## HOOK3 (Protein Hook homolog 3), Bos taurus

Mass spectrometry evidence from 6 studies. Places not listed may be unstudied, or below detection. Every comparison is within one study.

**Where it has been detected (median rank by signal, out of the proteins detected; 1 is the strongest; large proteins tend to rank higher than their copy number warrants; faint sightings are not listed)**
* testis; rank 980 of 4400 (1 study)
* anterior pituitary; rank 1900 of 3800 (1 study)
* MDBK cells; rank 1800 of 3100 (1 study)
* MDBK cells (Bos taurus with Caprine alphaherpesvirus 1); rank 1800 of 3100 (1 study)
* myoblasts; rank 2200 of 4800 (1 study)
* granulosa cells; rank 2200 of 4100 (1 study)

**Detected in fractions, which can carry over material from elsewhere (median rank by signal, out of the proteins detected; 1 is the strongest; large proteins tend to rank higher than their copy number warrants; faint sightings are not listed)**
* endometrium, decellularized extracellular matrix; rank 490 of 1900 (1 study)
* oviduct, decellularized extracellular matrix; rank 680 of 2500 (1 study)